# At4g33360 (Uncharacterized protein At4g33360), Arabidopsis thaliana

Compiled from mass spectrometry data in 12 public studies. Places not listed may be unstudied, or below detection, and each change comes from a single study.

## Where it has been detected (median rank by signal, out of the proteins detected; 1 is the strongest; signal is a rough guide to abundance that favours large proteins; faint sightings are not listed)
* root; no. 460 of 7600 (3 studies, 120 to 870)
* leaf epidermis; no. 1500 of 3700 (1 study)
* leaf epidermis (Arabidopsis thaliana with Fusarium graminearum); no. 1500 of 3600 (1 study)
* leaf; no. 2100 of 4300 (1 study)
* seedling; no. 2300 of 4500 (6 studies, 960 to 3400)

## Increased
* leaves of 28-day-old Arabidopsis thaliana plants | pNHP1 line vs wild type | 2.6-fold (n=3)
* leaves of 28-day-old Arabidopsis thaliana plants | pNHP2 line vs wild type | 2.4-fold (n=3)